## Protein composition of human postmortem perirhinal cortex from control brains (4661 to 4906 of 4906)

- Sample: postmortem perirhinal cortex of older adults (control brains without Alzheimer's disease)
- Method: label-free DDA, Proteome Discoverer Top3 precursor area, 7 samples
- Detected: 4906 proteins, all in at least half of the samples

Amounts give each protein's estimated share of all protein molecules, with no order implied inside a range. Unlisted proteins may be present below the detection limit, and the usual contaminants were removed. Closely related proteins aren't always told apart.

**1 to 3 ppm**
- AAR2 Protein AAR2 homolog [Q9Y312]
- ACOT11 Acyl-coenzyme A thioesterase 11 [Q8WXI4]
- ADAM17 Disintegrin and metalloproteinase domain-containing protein 17 [P78536]
- AFAP1L2 Actin filament-associated protein 1-like 2 [Q8N4X5]
- AGMAT Guanidino acid hydrolase, mitochondrial [Q9BSE5]
- AGO3 Protein argonaute-3 [Q9H9G7]
- AIF1L Allograft inflammatory factor 1-like [Q9BQI0]
- AKAP13 A-kinase anchor protein 13 [Q12802]
- AKT2 RAC-beta serine/threonine-protein kinase [P31751]
- ALOX5 Polyunsaturated fatty acid 5-lipoxygenase [P09917]
- ANKLE2 Ankyrin repeat and LEM domain-containing protein 2 [Q86XL3]
- ANP32B Acidic leucine-rich nuclear phosphoprotein 32 family member B [Q92688]
- AP5S1 AP-5 complex subunit sigma-1 [Q9NUS5]
- ARHGAP6 Rho GTPase-activating protein 6 [O43182]
- ARHGEF1 Rho guanine nucleotide exchange factor 1 [Q92888]
- ARHGEF25 Rho guanine nucleotide exchange factor 25 [Q86VW2]
- ARHGEF4 Rho guanine nucleotide exchange factor 4 [Q9NR80]
- ARHGEF40 Rho guanine nucleotide exchange factor 40 [Q8TER5]
- ARK2N Protein ARK2N [Q96B23]
- ARMCX3 Armadillo repeat-containing X-linked protein 3 [Q9UH62]
- ARNT Aryl hydrocarbon receptor nuclear translocator [P27540]
- BBS9 Protein PTHB1 [Q3SYG4]
- BCKDHB 2-oxoisovalerate dehydrogenase subunit beta, mitochondrial [P21953]
- BICD1 Protein bicaudal D homolog 1 [Q96G01]
- BTBD17 BTB/POZ domain-containing protein 17 [A6NE02]
- BTRC F-box/WD repeat-containing protein 1A [Q9Y297]
- C1R Complement C1r subcomponent [P00736]
- C3orf33 Protein C3orf33 [Q6P1S2]
- CASP1 Caspase-1 [P29466]
- CD151 CD151 antigen [P48509]
- CEP170B Centrosomal protein of 170 kDa protein B [Q9Y4F5]
- CFAP418 Cilia- and flagella-associated protein 418 [Q96NL8]
- CGNL1 Cingulin-like protein 1 [Q0VF96]
- CHD4 Chromodomain-helicase-DNA-binding protein 4 [Q14839]
- CLIC6 Chloride intracellular channel protein 6 [Q96NY7]
- COLEC12 Collectin-12 [Q5KU26]
- CSMD2 CUB and sushi domain-containing protein 2 [Q7Z408]
- CTSC Dipeptidyl peptidase 1 [P53634]
- CUEDC1 CUE domain-containing protein 1 [Q9NWM3]
- CUL9 Cullin-9 [Q8IWT3]
- CXorf38 Uncharacterized protein CXorf38 [Q8TB03]
- CYP20A1 Cytochrome P450 20A1 [Q6UW02]
- DAO D-amino-acid oxidase [P14920]
- DENND5A DENN domain-containing protein 5A [Q6IQ26]
- ECM1 Extracellular matrix protein 1 [Q16610]
- EEPD1 Endonuclease/exonuclease/phosphatase family domain-containing protein 1 [Q7L9B9]
- EIF4ENIF1 Eukaryotic translation initiation factor 4E transporter [Q9NRA8]
- ELAC2 Zinc phosphodiesterase ELAC protein 2 [Q9BQ52]
- EMC10 ER membrane protein complex subunit 10 [Q5UCC4]
- EPB41L2 Band 4.1-like protein 2 [O43491]
- ERBIN Erbin [Q96RT1]
- FADS2 Acyl-CoA 6-desaturase [O95864]
- FAM110B Protein FAM110B [Q8TC76]
- FBXO31 F-box only protein 31 [Q5XUX0]
- FCGR3A Low affinity immunoglobulin gamma Fc region receptor III-A [P08637]
- FEZ2 Fasciculation and elongation protein zeta-2 [Q9UHY8]
- GABRG1 Gamma-aminobutyric acid receptor subunit gamma-1 [Q8N1C3]
- GAS2L1 GAS2-like protein 1 [Q99501]
- GBP2 Guanylate-binding protein 2 [P32456]
- GFM2 Ribosome-releasing factor 2, mitochondrial [Q969S9]
- GGT1 Glutathione hydrolase 1 proenzyme [P19440]
- GIT2 ARF GTPase-activating protein GIT2 [Q14161]
- GOLIM4 Golgi integral membrane protein 4 [O00461]
- GPRASP1 G-protein coupled receptor-associated sorting protein 1 [Q5JY77]
- GRM1 Metabotropic glutamate receptor 1 [Q13255]
- GSN Gelsolin [P06396]
- HBD Hemoglobin subunit delta [P02042]
- HGH1 Protein HGH1 homolog [Q9BTY7]
- HLA-DQB1 HLA class II histocompatibility antigen, DQ beta 1 chain [P01920]
- HRG Histidine-rich glycoprotein [P04196]
- HSPA12B Heat shock 70 kDa protein 12B [Q96MM6]
- IGKV2-30 Immunoglobulin kappa variable 2-30 [P06310]
- INPP5D Phosphatidylinositol 3,4,5-trisphosphate 5-phosphatase 1 [Q92835]
- IRF2BPL Probable E3 ubiquitin-protein ligase IRF2BPL [Q9H1B7]
- ITPRID2 Protein ITPRID2 [P28290]
- IWS1 Protein IWS1 homolog [Q96ST2]
- KANK1 KN motif and ankyrin repeat domain-containing protein 1 [Q14678]
- KDM1A Lysine-specific histone demethylase 1A [O60341]
- KIDINS220 Kinase D-interacting substrate of 220 kDa [Q9ULH0]
- KIF13B Kinesin-like protein KIF13B [Q9NQT8]
- KIF2A Kinesin-like protein KIF2A [O00139]
- LAMA1 Laminin subunit alpha-1 [P25391]
- LBP Lipopolysaccharide-binding protein [P18428]
- LGMN Legumain [Q99538]
- LIMA1 LIM domain and actin-binding protein 1 [Q9UHB6]
- LIMS1 LIM and senescent cell antigen-like-containing domain protein 1 [P48059]
- LUM Lumican [P51884]
- MAN2A2 Alpha-mannosidase 2x [P49641]
- MAN2B1 Lysosomal alpha-mannosidase [O00754]
- MAN2B2 Epididymis-specific alpha-mannosidase [Q9Y2E5]
- MAP2K3 Dual specificity mitogen-activated protein kinase kinase 3 [P46734]
- MCC Colorectal mutant cancer protein [P23508]
- MGAT1 Alpha-1,3-mannosyl-glycoprotein 2-beta-N-acetylglucosaminyltransferase [P26572]
- MIB1 E3 ubiquitin-protein ligase MIB1 [Q86YT6]
- MICALL1 MICAL-like protein 1 [Q8N3F8]
- MID1 E3 ubiquitin-protein ligase Midline-1 [O15344]
- MNDA Myeloid cell nuclear differentiation antigen [P41218]
- MRPL9 Large ribosomal subunit protein bL9m [Q9BYD2]
- MRPS5 Small ribosomal subunit protein uS5m [P82675]
- MRTFA Myocardin-related transcription factor A [Q969V6]
- MTRF1L Peptide chain release factor 1-like, mitochondrial [Q9UGC7]
- MYO1G Unconventional myosin-Ig [B0I1T2]
- NOMO1 BOS complex subunit NOMO1 [Q15155]
- NOMO2 BOS complex subunit NOMO2 [Q5JPE7]
- NOTCH1 Neurogenic locus notch homolog protein 1 [P46531]
- NR2F1 COUP transcription factor 1 [P10589]
- NXF1 Nuclear RNA export factor 1 [Q9UBU9]
- OAS3 2'-5'-oligoadenylate synthase 3 [Q9Y6K5]
- PABPC1L2A Polyadenylate-binding protein 1-like 2 [Q5JQF8]
- PALD1 Paladin [Q9ULE6]
- PARD3 Partitioning defective 3 homolog [Q8TEW0]
- PDZD4 PDZ domain-containing protein 4 [Q76G19]
- PEX5 Peroxisomal targeting signal 1 receptor [P50542]
- PFDN1 Prefoldin subunit 1 [O60925]
- PIP5KL1 Phosphatidylinositol 4-phosphate 5-kinase-like protein 1 [Q5T9C9]
- PKLR Pyruvate kinase PKLR [P30613]
- PLEKHA1 Pleckstrin homology domain-containing family A member 1 [Q9HB21]
- PLOD1 Procollagen-lysine,2-oxoglutarate 5-dioxygenase 1 [Q02809]
- PPIL4 Peptidyl-prolyl cis-trans isomerase-like 4 [Q8WUA2]
- PPL Periplakin [O60437]
- PPP1R12C Protein phosphatase 1 regulatory subunit 12C [Q9BZL4]
- PROS1 Vitamin K-dependent protein S [P07225]
- PSME3IP1 PSME3-interacting protein [Q9GZU8]
- PTPRJ Receptor-type tyrosine-protein phosphatase eta [Q12913]
- PTPRM Receptor-type tyrosine-protein phosphatase mu [P28827]
- QSOX1 Sulfhydryl oxidase 1 [O00391]
- RAB43 Ras-related protein Rab-43 [Q86YS6]
- RBFOX3 RNA binding protein fox-1 homolog 3 [A6NFN3]
- RBM10 RNA-binding protein 10 [P98175]
- RBM12B RNA-binding protein 12B [Q8IXT5]
- RIC3 Protein RIC-3 [Q7Z5B4]
- RTF1 RNA polymerase-associated protein RTF1 homolog [Q92541]
- SAA2 Serum amyloid A-2 protein [P0DJI9]
- SEMA4A Semaphorin-4A [Q9H3S1]
- SEMA4C Semaphorin-4C [Q9C0C4]
- SFN 14-3-3 protein sigma [P31947]
- SH2D3C SH2 domain-containing protein 3C [Q8N5H7]
- SLC14A1 Urea transporter 1 [Q13336]
- SLC5A6 Sodium-dependent multivitamin transporter [Q9Y289]
- SLCO3A1 Solute carrier organic anion transporter family member 3A1 [Q9UIG8]
- SNRPA U1 small nuclear ribonucleoprotein A [P09012]
- SRPK1 SRSF protein kinase 1 [Q96SB4]
- STEAP3 Metalloreductase STEAP3 [Q658P3]
- STK4 Serine/threonine-protein kinase 4 [Q13043]
- SULT1A4 Sulfotransferase 1A4 [P0DMN0]
- SUSD2 Sushi domain-containing protein 2 [Q9UGT4]
- SYK Tyrosine-protein kinase SYK [P43405]
- SYNJ2 Synaptojanin-2 [O15056]
- SYT6 Synaptotagmin-6 [Q5T7P8]
- TAP1 Antigen peptide transporter 1 [Q03518]
- TBXAS1 Thromboxane-A synthase [P24557]
- TJP1 Tight junction protein 1 [Q07157]
- TMEM132B Transmembrane protein 132B [Q14DG7]
- TMT1B Thiol S-methyltransferase TMT1B [Q6UX53]
- TNFAIP8L1 Tumor necrosis factor alpha-induced protein 8-like protein 1 [Q8WVP5]
- TNRC6B Trinucleotide repeat-containing gene 6B protein [Q9UPQ9]
- TNS2 Tensin-2 [Q63HR2]
- TRADD Tumor necrosis factor receptor type 1-associated DEATH domain protein [Q15628]
- TRMT112 Multifunctional methyltransferase subunit TRM112-like protein [Q9UI30]
- TTC21B Tetratricopeptide repeat protein 21B [Q7Z4L5]
- TTN Titin [Q8WZ42]
- TUB Tubby protein homolog [P50607]
- URI1 Unconventional prefoldin RPB5 interactor 1 [O94763]
- USP54 Ubiquitin carboxyl-terminal hydrolase 54 [Q70EL1]
- VPS9D1 VPS9 domain-containing protein 1 [Q9Y2B5]
- VWA7 von Willebrand factor A domain-containing protein 7 [Q9Y334]
- WASH6P WAS protein family homolog 6 [Q9NQA3]
- WNK3 Serine/threonine-protein kinase WNK3 [Q9BYP7]
- YTHDF1 YTH domain-containing family protein 1 [Q9BYJ9]
- YTHDF3 YTH domain-containing family protein 3 [Q7Z739]
- ZC3H7A Zinc finger CCCH domain-containing protein 7A [Q8IWR0]
- ZNF638 Zinc finger protein 638 [Q14966]

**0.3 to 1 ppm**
- ABCD1 ATP-binding cassette sub-family D member 1 [P33897]
- AFM Afamin [P43652]
- APOBR Apolipoprotein B receptor [Q0VD83]
- ARHGAP18 Rho GTPase-activating protein 18 [Q8N392]
- ATRNL1 Attractin-like protein 1 [Q5VV63]
- BBS7 BBSome complex member BBS7 [Q8IWZ6]
- BLTP2 Bridge-like lipid transfer protein family member 2 [Q14667]
- BMP2K BMP-2-inducible protein kinase [Q9NSY1]
- C3AR1 C3a anaphylatoxin chemotactic receptor [Q16581]
- C8G Complement component C8 gamma chain [P07360]
- CFD Complement factor D [P00746]
- CKMT2 Creatine kinase S-type, mitochondrial [P17540]
- COL4A3 Collagen alpha-3(IV) chain [Q01955]
- CSAD Cysteine sulfinic acid decarboxylase [Q9Y600]
- DOCK2 Dedicator of cytokinesis protein 2 [Q92608]
- ECM2 Extracellular matrix protein 2 [O94769]
- ENG Endoglin [P17813]
- EPPK1 Epiplakin [P58107]
- ETNPPL Ethanolamine-phosphate phospho-lyase [Q8TBG4]
- FAM107B Protein FAM107B [Q9H098]
- FCGRT IgG receptor FcRn large subunit p51 [P55899]
- GAL3ST4 Galactose-3-O-sulfotransferase 4 [Q96RP7]
- H2AC18 Histone H2A type 2-A [Q6FI13]
- HBB Hemoglobin subunit beta [P68871]
- HHIP Hedgehog-interacting protein [Q96QV1]
- HOGA1 4-hydroxy-2-oxoglutarate aldolase, mitochondrial [Q86XE5]
- IGFBP2 Insulin-like growth factor-binding protein 2 [P18065]
- IGFBP7 Insulin-like growth factor-binding protein 7 [Q16270]
- IL4I1 L-amino-acid oxidase [Q96RQ9]
- ITGB3 Integrin beta-3 [P05106]
- ITIH3 Inter-alpha-trypsin inhibitor heavy chain H3 [Q06033]
- KRT8 Keratin, type II cytoskeletal 8 [P05787]
- MAGED1 Melanoma-associated antigen D1 [Q9Y5V3]
- MAN1C1 Mannosyl-oligosaccharide 1,2-alpha-mannosidase IC [Q9NR34]
- MAN2A1 Alpha-mannosidase 2 [Q16706]
- MAPK14 Mitogen-activated protein kinase 14 [Q16539]
- MRC2 C-type mannose receptor 2 [Q9UBG0]
- MYD88 Myeloid differentiation primary response protein MyD88 [Q99836]
- NCCRP1 F-box only protein 50 [Q6ZVX7]
- NDE1 Nuclear distribution protein nudE homolog 1 [Q9NXR1]
- NFIC Nuclear factor 1 C-type [P08651]
- NOTCH2 Neurogenic locus notch homolog protein 2 [Q04721]
- PFKFB3 6-phosphofructo-2-kinase/fructose-2,6-bisphosphatase 3 [Q16875]
- PIK3R2 Phosphatidylinositol 3-kinase regulatory subunit beta [O00459]
- PKN2 Serine/threonine-protein kinase N2 [Q16513]
- PLAUR Urokinase plasminogen activator surface receptor [Q03405]
- PLOD3 Multifunctional procollagen lysine hydroxylase and glycosyltransferase LH3 [O60568]
- POSTN Periostin [Q15063]
- PPIP5K2 Inositol hexakisphosphate and diphosphoinositol-pentakisphosphate kinase 2 [O43314]
- PPP2R1B Serine/threonine-protein phosphatase 2A 65 kDa regulatory subunit A beta isoform [P30154]
- PTGS1 Prostaglandin G/H synthase 1 [P23219]
- RARRES2 Retinoic acid receptor responder protein 2 [Q99969]
- RDH10 Retinol dehydrogenase 10 [Q8IZV5]
- RGS10 Regulator of G-protein signaling 10 [O43665]
- RNASE4 Ribonuclease 4 [P34096]
- SEZ6 Seizure protein 6 homolog [Q53EL9]
- SLC12A7 Solute carrier family 12 member 7 [Q9Y666]
- SLC5A5 Sodium/iodide cotransporter [Q92911]
- SPTLC2 Serine palmitoyltransferase 2 [O15270]
- STK10 Serine/threonine-protein kinase 10 [O94804]
- STK11IP Serine/threonine-protein kinase 11-interacting protein [Q8N1F8]
- STK38 Serine/threonine-protein kinase 38 [Q15208]
- TBC1D22B TBC1 domain family member 22B [Q9NU19]
- TNFRSF6B Tumor necrosis factor receptor superfamily member 6B [O95407]
- TRIP6 Thyroid receptor-interacting protein 6 [Q15654]
- VARS2 Valine--tRNA ligase, mitochondrial [Q5ST30]
- WWP1 NEDD4-like E3 ubiquitin-protein ligase WWP1 [Q9H0M0]
- WWP2 NEDD4-like E3 ubiquitin-protein ligase WWP2 [O00308]

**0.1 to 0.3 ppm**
- APOBEC3C DNA dC->dU-editing enzyme APOBEC-3C [Q9NRW3]
- ARHGAP30 Rho GTPase-activating protein 30 [Q7Z6I6]
- LSR Lipolysis-stimulated lipoprotein receptor [Q86X29]
- PNPLA7 Patatin-like phospholipase domain-containing protein 7 [Q6ZV29]
- SDF2L1 Stromal cell-derived factor 2-like protein 1 [Q9HCN8]
- TES Testin [Q9UGI8]